RRAS (RAS related), Canis lupus [E2R5G6]

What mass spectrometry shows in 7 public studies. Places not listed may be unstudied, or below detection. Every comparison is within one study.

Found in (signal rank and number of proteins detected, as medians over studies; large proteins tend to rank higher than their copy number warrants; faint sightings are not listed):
- endothelial colony-forming cells [rank 580 of 7200 (1 study)]
- mammary tumor [rank 920 of 2000 (1 study)]

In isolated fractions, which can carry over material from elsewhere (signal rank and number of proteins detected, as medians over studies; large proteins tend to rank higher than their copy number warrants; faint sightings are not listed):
- dog uterine stromal cells, extracellular vesicles [rank 520 of 2200 (1 study)]
- proximal colon, mucus [rank 680 of 3200 (1 study)]
- ileum, mucus [rank 690 of 3100 (1 study)]
- distal colon, mucus [rank 810 of 3600 (1 study)]
- duodenum, mucus [rank 830 of 3300 (1 study)]

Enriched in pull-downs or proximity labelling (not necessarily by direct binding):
- anti-GFP pull-downs from MDCK-C7 cells expressing tagged human claudins or GFP | claudin 12 pull-down vs GFP alone | 2.6x (n=4)
- anti-GFP pull-downs from MDCK-C7 cells expressing tagged human claudins or GFP | claudin 5 pull-down vs GFP alone | 2.7x (n=4)
- streptavidin pull-downs of APEX2 proximity-labelled proteins from MDCK-II cells | Pals1-APEX2-EGFP with H2O2 (0 min) vs no-peroxide control | 16x (n=3)
- streptavidin pull-downs of APEX2 proximity-labelled proteins from MDCK-II cells | Pals1-APEX2-EGFP (0 min) vs NES-APEX2 control | 4.3x (n=4)

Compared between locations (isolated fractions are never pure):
- pooled cerebrospinal fluid from dogs | SEC fraction 3 (EV-enriched) vs intact CSF | quantified only in SEC fraction 3 (n=3)
- pooled cerebrospinal fluid from dogs | SEC fraction 3 vs SEC fraction 4 | 8.2x higher (n=3)